Histone acetyltransferase (KAT7) in Chlorocebus sabaeus

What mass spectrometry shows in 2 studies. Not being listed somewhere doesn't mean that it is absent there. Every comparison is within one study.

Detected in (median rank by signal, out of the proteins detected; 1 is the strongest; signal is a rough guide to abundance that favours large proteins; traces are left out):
* Vero E6 cells | rank 2000 of 6100 (1 study)
* Vero E6 cells (Chlorocebus sabaeus with Severe acute respiratory syndrome coronavirus 2) | rank 2600 of 6100 (1 study)
* COS-7 cells | rank 4200 of 7900 (1 study)